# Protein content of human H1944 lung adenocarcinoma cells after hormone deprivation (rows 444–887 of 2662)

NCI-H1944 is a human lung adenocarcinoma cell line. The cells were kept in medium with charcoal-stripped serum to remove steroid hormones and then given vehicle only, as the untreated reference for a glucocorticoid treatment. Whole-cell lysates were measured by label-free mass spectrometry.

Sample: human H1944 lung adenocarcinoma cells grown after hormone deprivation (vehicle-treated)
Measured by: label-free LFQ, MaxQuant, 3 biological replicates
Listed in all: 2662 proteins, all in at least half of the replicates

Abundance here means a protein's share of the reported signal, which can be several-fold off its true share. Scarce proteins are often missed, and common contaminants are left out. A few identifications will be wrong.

EIF2S2 (Eukaryotic translation initiation factor 2 subunit 2) — 0.046%
CMBL (Carboxymethylenebutenolidase homolog) — 0.046%
RAB11FIP1 (Rab11 family-interacting protein 1) — 0.046%
CTSB (Cathepsin B) — 0.046%
DLST (Dihydrolipoyllysine-residue succinyltransferase component of 2-oxoglutarate dehydrogenase complex, mitochondrial) — 0.046%
SRP14 (Signal recognition particle 14 kDa protein) — 0.046%
SLC1A5 (Neutral amino acid transporter B(0)) — 0.045%
PGM1 (Phosphoglucomutase-1) — 0.045%
RPS27L (Ribosomal protein eS27-like) — 0.045%
ST13/ST13P4/ST13P5 (Hsc70-interacting protein) — 0.045%
SNRPF (Small nuclear ribonucleoprotein F) — 0.045%
ETFB (Electron transfer flavoprotein subunit beta) — 0.045%
LUC7L3 (Luc7-like protein 3) — 0.045%
PSMB2 (Proteasome subunit beta type-2) — 0.045%
LETM1 (Mitochondrial proton/calcium exchanger protein) — 0.045%
SSR4 (Translocon-associated protein subunit delta) — 0.045%
STRAP (Serine-threonine kinase receptor-associated protein) — 0.044%
RANBP1 (Ran-specific GTPase-activating protein) — 0.044%
SPTAN1 (Spectrin alpha chain, non-erythrocytic 1) — 0.044%
PPA1 (Inorganic pyrophosphatase) — 0.043%
PSMB6 (Proteasome subunit beta type-6) — 0.043%
CA12 (Carbonic anhydrase 12) — 0.043%
COX7A2 (Cytochrome c oxidase subunit 7A2, mitochondrial) — 0.043%
SKP1 (S-phase kinase-associated protein 1) — 0.043%
AHNAK (Neuroblast differentiation-associated protein AHNAK) — 0.043%
ATP5F1C (ATP synthase F(1) complex subunit gamma, mitochondrial) — 0.043%
PSME1 (Proteasome activator complex subunit 1) — 0.043%
NOLC1 (Nucleolar and coiled-body phosphoprotein 1) — 0.043%
RPL32 (Large ribosomal subunit protein eL32) — 0.043%
ATP5ME (ATP synthase F(0) complex subunit e, mitochondrial) — 0.043%
FEN1 (Flap endonuclease 1) — 0.042%
RPN1 (Dolichyl-diphosphooligosaccharide--protein glycosyltransferase subunit 1) — 0.042%
CAT (Catalase) — 0.042%
MISP (Mitotic interactor and substrate of PLK1) — 0.042%
CYB5R3 (NADH-cytochrome b5 reductase 3) — 0.042%
RAB7A (Ras-related protein Rab-7a) — 0.042%
BRIX1 (Ribosome biogenesis protein BRX1 homolog) — 0.042%
PFKP (ATP-dependent 6-phosphofructokinase, platelet type) — 0.041%
S100A9 (Protein S100-A9) — 0.041%, seen in 2 of 3
RPN2 (Dolichyl-diphosphooligosaccharide--protein glycosyltransferase subunit 2) — 0.041%
SEC61A1 (Protein transport protein Sec61 subunit alpha isoform 1) — 0.041%
SNRPD3 (Small nuclear ribonucleoprotein Sm D3) — 0.041%
FKBP3 (Peptidyl-prolyl cis-trans isomerase FKBP3) — 0.041%
EBP (3-beta-hydroxysteroid-Delta(8),Delta(7)-isomerase) — 0.041%
MAP4 (Microtubule-associated protein 4) — 0.041%
CACYBP (Calcyclin-binding protein) — 0.041%
GLRX3 (Glutaredoxin-3) — 0.041%
RUVBL1 (RuvB-like 1) — 0.041%
UBA1 (Ubiquitin-like modifier-activating enzyme 1) — 0.041%
ARHGDIA (Rho GDP-dissociation inhibitor 1) — 0.041%
HMGCS1 (Hydroxymethylglutaryl-CoA synthase, cytoplasmic) — 0.041%
TRAP1 (Heat shock protein 75 kDa, mitochondrial) — 0.04%
SRSF5 (Serine/arginine-rich splicing factor 5) — 0.04%
GRPEL1 (GrpE protein homolog 1, mitochondrial) — 0.04%
MCM4 (DNA replication licensing factor MCM4) — 0.04%
LRRFIP1 (Leucine-rich repeat flightless-interacting protein 1) — 0.04%
RPL35A (Large ribosomal subunit protein eL33) — 0.04%
PSMD1 (26S proteasome non-ATPase regulatory subunit 1) — 0.04%
ATP1B1 (Sodium/potassium-transporting ATPase subunit beta-1) — 0.04%
SNRPA (U1 small nuclear ribonucleoprotein A) — 0.04%
IMPDH2 (Inosine-5'-monophosphate dehydrogenase 2) — 0.04%
RCN1 (Reticulocalbin-1) — 0.04%
EIF3B (Eukaryotic translation initiation factor 3 subunit B) — 0.04%
SERPINB1 (Leukocyte elastase inhibitor) — 0.04%
RBBP4 (Histone-binding protein RBBP4) — 0.039%
KTN1 (Kinectin) — 0.039%
PRDX4 (Peroxiredoxin-4) — 0.039%
OAS3 (2'-5'-oligoadenylate synthase 3) — 0.039%
DERL1 (Derlin-1) — 0.039%
BCCIP (BRCA2 and CDKN1A-interacting protein) — 0.039%
PDHA1 (Pyruvate dehydrogenase E1 component subunit alpha, somatic form, mitochondrial) — 0.039%
SF1 (Splicing factor 1) — 0.039%
LMNB1 (Lamin-B1) — 0.038%
CDC42 (Cell division control protein 42 homolog) — 0.038%
RAD23B (UV excision repair protein RAD23 homolog B) — 0.038%
HADHA (Trifunctional enzyme subunit alpha, mitochondrial) — 0.038%
GCSH (Glycine cleavage system H protein, mitochondrial) — 0.038%
ME1 (NADP-dependent malic enzyme) — 0.038%
MAT2A (S-adenosylmethionine synthase isoform type-2) — 0.038%
CUL1 (Cullin-1) — 0.038%
ARF4 (ADP-ribosylation factor 4) — 0.037%
PSMB7 (Proteasome subunit beta type-7) — 0.037%
SNRPG/SNRPGP15 (Small nuclear ribonucleoprotein G) — 0.037%
NPC1 (NPC intracellular cholesterol transporter 1) — 0.037%
WDR1 (WD repeat-containing protein 1) — 0.037%
MTDH (Protein LYRIC) — 0.037%
PSMA3 (Proteasome subunit alpha type-3) — 0.037%
CAPNS1 (Calpain small subunit 1) — 0.037%
LRPPRC (Leucine-rich PPR motif-containing protein, mitochondrial) — 0.037%
SNRPD2 (Small nuclear ribonucleoprotein Sm D2) — 0.037%
IARS1 (Isoleucine--tRNA ligase, cytoplasmic) — 0.037%
FTL (Ferritin light chain) — 0.037%
NUDC (Nuclear migration protein nudC) — 0.037%
BOLA2 (BolA-like protein 2) — 0.037%
CTSL (Procathepsin L) — 0.036%
DARS1 (Aspartate--tRNA ligase, cytoplasmic) — 0.036%
ATIC (Bifunctional purine biosynthesis protein ATIC) — 0.036%
HSPH1 (Heat shock protein 105 kDa) — 0.036%
MDH1 (Malate dehydrogenase, cytoplasmic) — 0.036%
HNRNPR (Heterogeneous nuclear ribonucleoprotein R) — 0.035%
LBR (Delta(14)-sterol reductase LBR) — 0.035%
MGST3 (Glutathione S-transferase 3, mitochondrial) — 0.035%
GDI2 (Rab GDP dissociation inhibitor beta) — 0.035%
TCEA1 (Transcription elongation factor A protein 1) — 0.035%
MX1 (Interferon-induced GTP-binding protein Mx1) — 0.035%
RTCB (RNA-splicing ligase RtcB homolog) — 0.035%
FLNB (Filamin-B) — 0.035%
HNRNPH2 (Heterogeneous nuclear ribonucleoprotein H2) — 0.035%
RSL1D1 (Ribosomal L1 domain-containing protein 1) — 0.035%
EIF1 (Eukaryotic translation initiation factor 1) — 0.035%
EIF3I (Eukaryotic translation initiation factor 3 subunit I) — 0.035%
DDX21 (Nucleolar RNA helicase 2) — 0.035%
ACLY (ATP-citrate synthase) — 0.035%
NUTF2 (Nuclear transport factor 2) — 0.035%
U2AF2 (Splicing factor U2AF 65 kDa subunit) — 0.035%
STOML2 (Stomatin-like protein 2, mitochondrial) — 0.035%
EIF4A3 (Eukaryotic initiation factor 4A-III) — 0.035%
COPB1 (Coatomer subunit beta) — 0.035%
GFPT1 (Glutamine--fructose-6-phosphate aminotransferase [isomerizing] 1) — 0.035%
TBCA (Tubulin-specific chaperone A) — 0.035%
HSD17B4 (Peroxisomal multifunctional enzyme type 2) — 0.034%
PHPT1 (14 kDa phosphohistidine phosphatase) — 0.034%
PSMC2 (26S proteasome regulatory subunit 7) — 0.034%
DLD (Dihydrolipoyl dehydrogenase, mitochondrial) — 0.034%
SPTBN1 (Spectrin beta chain, non-erythrocytic 1) — 0.034%
PRMT1 (Protein arginine N-methyltransferase 1) — 0.034%
KARS1 (Lysine--tRNA ligase) — 0.034%
PLS3 (Plastin-3) — 0.034%
CSRP1 (Cysteine and glycine-rich protein 1) — 0.034%
DDX17 (Probable ATP-dependent RNA helicase DDX17) — 0.034%
FKBP2 (Peptidyl-prolyl cis-trans isomerase FKBP2) — 0.034%
NQO2 (Ribosyldihydronicotinamide dehydrogenase [quinone]) — 0.034%
PSME2 (Proteasome activator complex subunit 2) — 0.034%
RDX (Radixin) — 0.034%
UQCRFS1/UQCRFS1P1 (Cytochrome b-c1 complex subunit Rieske, mitochondrial) — 0.034%
ATP5PO (ATP synthase peripheral stalk subunit OSCP, mitochondrial) — 0.034%
RAB11B/RAB11A (Ras-related protein Rab-11B) — 0.034%
CAPRIN1 (Caprin-1) — 0.034%
UQCR10 (Cytochrome b-c1 complex subunit 9) — 0.034%
ARL6IP5 (PRA1 family protein 3) — 0.034%
MCM6 (DNA replication licensing factor MCM6) — 0.033%
CORO1C (Coronin-1C) — 0.033%
CALU (Calumenin) — 0.033%
RPL30 (Large ribosomal subunit protein eL30) — 0.033%
HNRNPDL (Heterogeneous nuclear ribonucleoprotein D-like) — 0.033%
SUMO1 (Small ubiquitin-related modifier 1) — 0.033%
FKBP1A (Peptidyl-prolyl cis-trans isomerase FKBP1A) — 0.033%
MAP2 (Microtubule-associated protein 2) — 0.033%
PSMD4 (26S proteasome non-ATPase regulatory subunit 4) — 0.033%
ERP44 (Endoplasmic reticulum resident protein 44) — 0.033%
MESD (LRP chaperone MESD) — 0.032%
SRPRB (Signal recognition particle receptor subunit beta) — 0.032%
AIMP2 (Aminoacyl tRNA synthase complex-interacting multifunctional protein 2) — 0.032%
MLEC (Malectin) — 0.032%
MTHFD1 (C-1-tetrahydrofolate synthase, cytoplasmic) — 0.032%
DNAJA1 (DnaJ homolog subfamily A member 1) — 0.032%
CLTB (Clathrin light chain B) — 0.032%
BAG2 (BAG family molecular chaperone regulator 2) — 0.032%
PSMB3 (Proteasome subunit beta type-3) — 0.032%
CD63 (CD63 antigen) — 0.032%
CAP1 (Adenylyl cyclase-associated protein 1) — 0.032%
MYL12A/MYL12B/MYL9 (Myosin regulatory light chain 12A) — 0.032%
S100A16 (Protein S100-A16) — 0.031%
DYNC1H1 (Cytoplasmic dynein 1 heavy chain 1) — 0.031%
STOM (Stomatin) — 0.031%
TOMM6 (Mitochondrial import receptor subunit TOM6 homolog) — 0.031%
PPA2 (Inorganic pyrophosphatase 2, mitochondrial) — 0.031%
UBAP2L (Ubiquitin-associated protein 2-like) — 0.031%
PYGB (Glycogen phosphorylase, brain form) — 0.031%
GNB1 (Guanine nucleotide-binding protein G(I)/G(S)/G(T) subunit beta-1) — 0.03%
EIF4H (Eukaryotic translation initiation factor 4H) — 0.03%
HSPA4 (Heat shock 70 kDa protein 4) — 0.03%
STAT1 (Signal transducer and activator of transcription 1-alpha/beta) — 0.03%
ARPC1B (Actin-related protein 2/3 complex subunit 1B) — 0.03%
PSMB1 (Proteasome subunit beta type-1) — 0.03%
IDH3A (Isocitrate dehydrogenase [NAD] subunit alpha, mitochondrial) — 0.03%
AIFM1 (Apoptosis-inducing factor 1, mitochondrial) — 0.03%
NASP (Nuclear autoantigenic sperm protein) — 0.03%
DAZAP1 (DAZ-associated protein 1) — 0.03%
RAP1B/RAP1BL (Ras-related protein Rap-1b) — 0.03%
DNAJB11 (DnaJ homolog subfamily B member 11) — 0.03%
HNRNPH3 (Heterogeneous nuclear ribonucleoprotein H3) — 0.03%
PRPF19 (Pre-mRNA-processing factor 19) — 0.03%
TMED2 (Transmembrane emp24 domain-containing protein 2) — 0.03%
PAICS (Bifunctional phosphoribosylaminoimidazole carboxylase/phosphoribosylaminoimidazole succinocarboxamide synthetase) — 0.03%
NOP2 (28S rRNA (cytosine(4447)-C(5))-methyltransferase) — 0.03%
SNRNP70 (U1 small nuclear ribonucleoprotein 70 kDa) — 0.03%
SPCS3 (Signal peptidase complex subunit 3) — 0.03%
RAB35 (Ras-related protein Rab-35) — 0.03%
GLO1 (Lactoylglutathione lyase) — 0.029%
NDUFB10 (NADH dehydrogenase [ubiquinone] 1 beta subcomplex subunit 10) — 0.029%
LUC7L2 (Putative RNA-binding protein Luc7-like 2) — 0.029%
TNPO1 (Transportin-1) — 0.029%
EIF3J (Eukaryotic translation initiation factor 3 subunit J) — 0.029%
PSMD6 (26S proteasome non-ATPase regulatory subunit 6) — 0.029%
GLUD1/GLUD2 (Glutamate dehydrogenase 1, mitochondrial) — 0.029%
USO1 (General vesicular transport factor p115) — 0.029%
ACTN1 (Alpha-actinin-1) — 0.029%
NDUFAB1 (Acyl carrier protein, mitochondrial) — 0.029%, seen in 2 of 3
GGH (Gamma-glutamyl hydrolase) — 0.029%
PSMC1 (26S proteasome regulatory subunit 4) — 0.029%
TYMP (Thymidine phosphorylase) — 0.029%
RUVBL2 (RuvB-like 2) — 0.029%
ALDH3A2 (Aldehyde dehydrogenase family 3 member A2) — 0.029%
OCIAD1 (OCIA domain-containing protein 1) — 0.029%
ZC3HAV1 (Zinc finger CCCH-type antiviral protein 1) — 0.029%
FADS2 (Acyl-CoA 6-desaturase) — 0.029%
RARS1 (Arginine--tRNA ligase, cytoplasmic) — 0.029%
RPL38 (Large ribosomal subunit protein eL38) — 0.029%
SF3A1 (Splicing factor 3A subunit 1) — 0.029%
ECI1 (Enoyl-CoA delta isomerase 1, mitochondrial) — 0.029%
NDUFS6 (NADH dehydrogenase [ubiquinone] iron-sulfur protein 6, mitochondrial) — 0.029%
PYM1 (Partner of Y14 and mago) — 0.028%
ECHS1 (Enoyl-CoA hydratase, mitochondrial) — 0.028%
UBA2 (SUMO-activating enzyme subunit 2) — 0.028%
SEC22B (Vesicle-trafficking protein SEC22b) — 0.028%
EIF6 (Eukaryotic translation initiation factor 6) — 0.028%
NANS (N-acetylneuraminate-9-phosphate synthase) — 0.028%
MRPL12 (Large ribosomal subunit protein bL12m) — 0.028%
CLIC4 (Chloride intracellular channel protein 4) — 0.028%
SSR1 (Translocon-associated protein subunit alpha) — 0.028%
LYAR (Cell growth-regulating nucleolar protein) — 0.028%
NUCB1 (Nucleobindin-1) — 0.028%
SAE1 (SUMO-activating enzyme subunit 1) — 0.028%
MYOF (Myoferlin) — 0.028%
PSAT1 (Phosphoserine aminotransferase) — 0.028%
NAP1L4 (Nucleosome assembly protein 1-like 4) — 0.028%
PES1 (Pescadillo homolog) — 0.028%
VPS26A (Vacuolar protein sorting-associated protein 26A) — 0.028%
RCC1 (Regulator of chromosome condensation) — 0.028%
CNN3 (Calponin-3) — 0.027%
ACOT7 (Cytosolic acyl coenzyme A thioester hydrolase) — 0.027%
LAP3 (Cytosol aminopeptidase) — 0.027%
PSME3 (Proteasome activator complex subunit 3) — 0.027%
EIF3G (Eukaryotic translation initiation factor 3 subunit G) — 0.027%
TMED9 (Transmembrane emp24 domain-containing protein 9) — 0.027%
UQCRB (Cytochrome b-c1 complex subunit 7) — 0.027%
MRPL13 (Large ribosomal subunit protein uL13m) — 0.027%
SLC25A11 (Mitochondrial 2-oxoglutarate/malate carrier protein) — 0.027%
AARS1 (Alanine--tRNA ligase, cytoplasmic) — 0.027%
NCCRP1 (F-box only protein 50) — 0.027%
ICAM1 (Intercellular adhesion molecule 1) — 0.027%
SDHA (Succinate dehydrogenase [ubiquinone] flavoprotein subunit, mitochondrial) — 0.027%
PSMA4 (Proteasome subunit alpha type-4) — 0.027%
ESD (S-formylglutathione hydrolase) — 0.027%
TOMM22 (Mitochondrial import receptor subunit TOM22 homolog) — 0.027%
SDCBP (Syntenin-1) — 0.027%
SOAT1 (Sterol O-acyltransferase 1) — 0.027%
MYDGF (Myeloid-derived growth factor) — 0.027%
THRAP3 (Thyroid hormone receptor-associated protein 3) — 0.027%
ACTR3 (Actin-related protein 3) — 0.027%
RBM14 (RNA-binding protein 14) — 0.026%
PUF60 (Poly(U)-binding-splicing factor PUF60) — 0.026%
BCLAF1 (Bcl-2-associated transcription factor 1) — 0.026%
SNRPE (Small nuclear ribonucleoprotein E) — 0.026%
SARNP (SAP domain-containing ribonucleoprotein) — 0.026%
PSMC6 (26S proteasome regulatory subunit 10B) — 0.026%
DHX15 (ATP-dependent RNA helicase DHX15) — 0.026%
HLA-C (HLA class I histocompatibility antigen, C alpha chain) — 0.026%
U2AF1 (Splicing factor U2AF 35 kDa subunit) — 0.026%
MCM7 (DNA replication licensing factor MCM7) — 0.026%
PSMC3 (26S proteasome regulatory subunit 6A) — 0.026%
SNU13 (NHP2-like protein 1) — 0.026%
LTA4H (Leukotriene A-4 hydrolase) — 0.026%
HSD17B12 (Very-long-chain 3-oxoacyl-CoA reductase) — 0.026%
DIABLO (Diablo IAP-binding mitochondrial protein) — 0.026%
DKC1 (H/ACA ribonucleoprotein complex subunit DKC1) — 0.026%
IQGAP1 (Ras GTPase-activating-like protein IQGAP1) — 0.026%
HLA-B (HLA class I histocompatibility antigen, B alpha chain) — 0.026%
UBE2V2 (Ubiquitin-conjugating enzyme E2 variant 2) — 0.025%
SEC61B (Protein transport protein Sec61 subunit beta) — 0.025%, seen in 2 of 3
GFUS (GDP-L-fucose synthase) — 0.025%
MTHFD2 (Bifunctional methylenetetrahydrofolate dehydrogenase/cyclohydrolase, mitochondrial) — 0.025%
SUCLG1 (Succinate--CoA ligase [ADP/GDP-forming] subunit alpha, mitochondrial) — 0.025%
CTH (Cystathionine gamma-lyase) — 0.025%
NIBAN2 (Protein Niban 2) — 0.025%
LAMTOR5 (Ragulator complex protein LAMTOR5) — 0.025%
TIMM13 (Mitochondrial import inner membrane translocase subunit Tim13) — 0.025%
VDAC3 (Non-selective voltage-gated ion channel VDAC3) — 0.025%
RNPEP (Aminopeptidase B) — 0.025%
CBX5 (Chromobox protein homolog 5) — 0.025%
ELOB (Elongin-B) — 0.025%
HSD17B10 (3-hydroxyacyl-CoA dehydrogenase type-2) — 0.025%
CAND1 (Cullin-associated NEDD8-dissociated protein 1) — 0.025%
LARP1 (La-related protein 1) — 0.025%
MCM3 (DNA replication licensing factor MCM3) — 0.025%
GSTO1 (Glutathione S-transferase omega-1) — 0.025%
FTH1 (Ferritin heavy chain) — 0.025%
TMCO1 (Calcium load-activated calcium channel) — 0.025%
ARPC3 (Actin-related protein 2/3 complex subunit 3) — 0.025%
SCAMP3 (Secretory carrier-associated membrane protein 3) — 0.025%
ACAT2 (Acetyl-CoA acetyltransferase, cytosolic) — 0.025%
HDAC2 (Histone deacetylase 2) — 0.025%
LMAN2 (Vesicular integral-membrane protein VIP36) — 0.025%
RAB14 (Ras-related protein Rab-14) — 0.024%
NDUFS3 (NADH dehydrogenase [ubiquinone] iron-sulfur protein 3, mitochondrial) — 0.024%
HNRNPUL1 (Heterogeneous nuclear ribonucleoprotein U-like protein 1) — 0.024%
ACADVL (Very long-chain specific acyl-CoA dehydrogenase, mitochondrial) — 0.024%
NIPSNAP1 (Protein NipSnap homolog 1) — 0.024%
PDHB (Pyruvate dehydrogenase E1 component subunit beta, mitochondrial) — 0.024%
PSMD7 (26S proteasome non-ATPase regulatory subunit 7) — 0.024%
SRSF10 (Serine/arginine-rich splicing factor 10) — 0.024%
NSFL1C (NSFL1 cofactor p47) — 0.024%
COPZ1 (Coatomer subunit zeta-1) — 0.024%
AP2B1 (AP-2 complex subunit beta) — 0.024%
GRHPR (Glyoxylate reductase/hydroxypyruvate reductase) — 0.024%
IPO4 (Importin-4) — 0.024%
SF3B1 (Splicing factor 3B subunit 1) — 0.024%
CMSS1 (Protein CMSS1) — 0.024%
CHCHD3 (MICOS complex subunit MIC19) — 0.024%
EMD (Emerin) — 0.024%
TFAM (Transcription factor A, mitochondrial) — 0.024%
CAPZA1 (F-actin-capping protein subunit alpha-1) — 0.024%
CERS2 (Ceramide synthase 2) — 0.024%
ADH5 (Alcohol dehydrogenase class-3) — 0.024%
MAP1B (Microtubule-associated protein 1B) — 0.024%
ETHE1 (Persulfide dioxygenase ETHE1, mitochondrial) — 0.024%
SCP2 (Sterol carrier protein 2) — 0.024%
CDC37 (Hsp90 co-chaperone Cdc37) — 0.024%
HMOX1 (Heme oxygenase 1) — 0.024%
CD59 (CD59 glycoprotein) — 0.023%, seen in 2 of 3
USP5 (Ubiquitin carboxyl-terminal hydrolase 5) — 0.023%
TXNL1 (Thioredoxin-like protein 1) — 0.023%
PAFAH1B2 (Platelet-activating factor acetylhydrolase IB subunit alpha2) — 0.023%
ABCE1 (ATP-binding cassette sub-family E member 1) — 0.023%
NDUFA8 (NADH dehydrogenase [ubiquinone] 1 alpha subcomplex subunit 8) — 0.023%
ANXA4 (Annexin A4) — 0.023%
WARS1 (Tryptophan--tRNA ligase, cytoplasmic) — 0.023%
ACO2 (Aconitate hydratase, mitochondrial) — 0.023%
PPP1CA (Serine/threonine-protein phosphatase PP1-alpha catalytic subunit) — 0.023%
LACTB2 (Endoribonuclease LACTB2) — 0.023%
SRP72 (Signal recognition particle subunit SRP72) — 0.023%
COX17 (Cytochrome c oxidase copper chaperone) — 0.023%, seen in 2 of 3
IPO9 (Importin-9) — 0.023%
CISD2 (CDGSH iron-sulfur domain-containing protein 2) — 0.023%
SSRP1 (FACT complex subunit SSRP1) — 0.023%
TARDBP (TAR DNA-binding protein 43) — 0.023%
EIF3L (Eukaryotic translation initiation factor 3 subunit L) — 0.023%
EIF1AX/EIF1AY (Eukaryotic translation initiation factor 1A, X-chromosomal) — 0.023%
KHSRP (Far upstream element-binding protein 2) — 0.022%
SMC3 (Structural maintenance of chromosomes protein 3) — 0.022%
CTBP2 (C-terminal-binding protein 2) — 0.022%
TOMM70 (Mitochondrial import receptor subunit TOM70) — 0.022%
NAPA (Alpha-soluble NSF attachment protein) — 0.022%
TPM1 (Tropomyosin alpha-1 chain) — 0.022%
TLN1 (Talin-1) — 0.022%
TPD52 (Tumor protein D52) — 0.022%
IARS2 (Isoleucine--tRNA ligase, mitochondrial) — 0.022%
ABCD3 (ATP-binding cassette sub-family D member 3) — 0.022%
UBQLN1 (Ubiquilin-1) — 0.022%
ITGA3 (Integrin alpha-3) — 0.022%
AK2 (Adenylate kinase 2, mitochondrial) — 0.022%
CLPTM1 (Putative lipid scramblase CLPTM1) — 0.022%
DSG2 (Desmoglein-2) — 0.022%
EFTUD2 (116 kDa U5 small nuclear ribonucleoprotein component) — 0.022%
BUB3 (Mitotic checkpoint protein BUB3) — 0.022%
FUBP3 (Far upstream element-binding protein 3) — 0.022%
TST (Thiosulfate sulfurtransferase) — 0.022%
UGP2 (UTP--glucose-1-phosphate uridylyltransferase) — 0.022%
AGPS (Alkyldihydroxyacetonephosphate synthase, peroxisomal) — 0.022%
TFG (Protein TFG) — 0.022%
AIMP1 (Aminoacyl tRNA synthase complex-interacting multifunctional protein 1) — 0.022%
MCM2 (DNA replication licensing factor MCM2) — 0.022%
DUT (Deoxyuridine 5'-triphosphate nucleotidohydrolase, mitochondrial) — 0.022%
PCBD1 (Pterin-4-alpha-carbinolamine dehydratase) — 0.022%
DDX6 (Probable ATP-dependent RNA helicase DDX6) — 0.022%
TMX1 (Thioredoxin-related transmembrane protein 1) — 0.022%
ATP5MK (ATP synthase F(0) complex subunit k, mitochondrial) — 0.022%
PHGDH (D-3-phosphoglycerate dehydrogenase) — 0.022%
DEK (Protein DEK) — 0.022%
SUCLG2 (Succinate--CoA ligase [GDP-forming] subunit beta, mitochondrial) — 0.021%
PSMC5 (26S proteasome regulatory subunit 8) — 0.021%
MCM5 (DNA replication licensing factor MCM5) — 0.021%
SNRPA1 (U2 small nuclear ribonucleoprotein A') — 0.021%
PFN2 (Profilin-2) — 0.021%
VCL (Vinculin) — 0.021%
ACADM (Medium-chain specific acyl-CoA dehydrogenase, mitochondrial) — 0.021%
SRRT (Serrate RNA effector molecule homolog) — 0.021%
GCN1 (Stalled ribosome sensor GCN1) — 0.021%
SF3B2 (Splicing factor 3B subunit 2) — 0.021%
HTATIP2 (Protein HTATIP2) — 0.021%
PPP2CA (Serine/threonine-protein phosphatase 2A catalytic subunit alpha isoform) — 0.021%
DHCR7 (7-dehydrocholesterol reductase) — 0.021%, seen in 2 of 3
QARS1 (Glutamine--tRNA ligase) — 0.021%
TJP1 (Tight junction protein 1) — 0.021%
PSMC4 (26S proteasome regulatory subunit 6B) — 0.021%
GOLM1 (Golgi membrane protein 1) — 0.021%
PABPN1 (Polyadenylate-binding protein 2) — 0.021%
ZNF207 (BUB3-interacting and GLEBS motif-containing protein ZNF207) — 0.021%
COPG1 (Coatomer subunit gamma-1) — 0.021%
VAPB (Vesicle-associated membrane protein-associated protein B/C) — 0.021%
RBBP7 (Histone-binding protein RBBP7) — 0.021%
SCO1 (Protein SCO1 homolog, mitochondrial) — 0.021%
SEC16A (Protein transport protein Sec16A) — 0.021%
PDXK (Pyridoxal kinase) — 0.021%
GATD3 (Glutamine amidotransferase-like class 1 domain-containing protein 3, mitochondrial) — 0.021%
DDT/DDTL (D-dopachrome decarboxylase) — 0.021%
ATP5MF (ATP synthase F(0) complex subunit f, mitochondrial) — 0.021%
YARS1 (Tyrosine--tRNA ligase, cytoplasmic) — 0.021%
SFXN1 (Sideroflexin-1) — 0.021%
SLC30A1 (Proton-coupled zinc antiporter SLC30A1) — 0.021%
GSTK1 (Glutathione S-transferase kappa 1) — 0.021%
SLC16A3 (Monocarboxylate transporter 4) — 0.021%
MBOAT7 (Membrane-bound acylglycerophosphatidylinositol O-acyltransferase MBOAT7) — 0.021%
IGF2BP3 (Insulin-like growth factor 2 mRNA-binding protein 3) — 0.021%
PSMA2 (Proteasome subunit alpha type-2) — 0.021%
AP2A1 (AP-2 complex subunit alpha-1) — 0.021%
ATP2B1 (Plasma membrane calcium-transporting ATPase 1) — 0.021%
CREG1 (Protein CREG1) — 0.021%, seen in 2 of 3
GDPD3 (Lysophospholipase D GDPD3) — 0.021%
SRI (Sorcin) — 0.021%
TUBB3 (Tubulin beta-3 chain) — 0.021%
SF3B5 (Splicing factor 3B subunit 5) — 0.02%
TIMM9 (Mitochondrial import inner membrane translocase subunit Tim9) — 0.02%
PCMT1 (Protein-L-isoaspartate(D-aspartate) O-methyltransferase) — 0.02%
MTCH2 (Mitochondrial carrier homolog 2) — 0.02%
NEDD8 (Ubiquitin-like protein NEDD8) — 0.02%
UBE2M (NEDD8-conjugating enzyme Ubc12) — 0.02%
MARS1 (Methionine--tRNA ligase, cytoplasmic) — 0.02%
GNS (N-acetylglucosamine-6-sulfatase) — 0.02%
PDCD5 (Programmed cell death protein 5) — 0.02%
SLC2A1 (Solute carrier family 2, facilitated glucose transporter member 1) — 0.02%
GART (Trifunctional purine biosynthetic protein adenosine-3) — 0.02%
CNDP2 (Cytosolic non-specific dipeptidase) — 0.02%
CHCHD2/CHCHD2P9 (Coiled-coil-helix-coiled-coil-helix domain-containing protein 2) — 0.02%
CAST (Calpastatin) — 0.02%
KGD4 (Alpha-ketoglutarate dehydrogenase component 4) — 0.02%
MYO1C (Unconventional myosin-Ic) — 0.02%
RPL36A (Large ribosomal subunit protein eL42) — 0.02%, seen in 2 of 3
MPST (3-mercaptopyruvate sulfurtransferase) — 0.02%
TWF1 (Twinfilin-1) — 0.02%
STT3A (Dolichyl-diphosphooligosaccharide--protein glycosyltransferase subunit STT3A) — 0.02%
SPCS2 (Signal peptidase complex subunit 2) — 0.02%
HDLBP (Vigilin) — 0.02%
SCD (Stearoyl-CoA desaturase) — 0.02%
TM9SF2 (Transmembrane 9 superfamily member 2) — 0.02%
SEC13 (Protein SEC13 homolog) — 0.02%
COPA (Coatomer subunit alpha) — 0.02%
TTN (Titin) — 0.02%, seen in 2 of 3
HEBP1 (Heme-binding protein 1) — 0.02%
EIF3E (Eukaryotic translation initiation factor 3 subunit E) — 0.02%
EIF5B (Eukaryotic translation initiation factor 5B) — 0.02%
ANXA11 (Annexin A11) — 0.02%
KIF5B (Kinesin-1 heavy chain) — 0.02%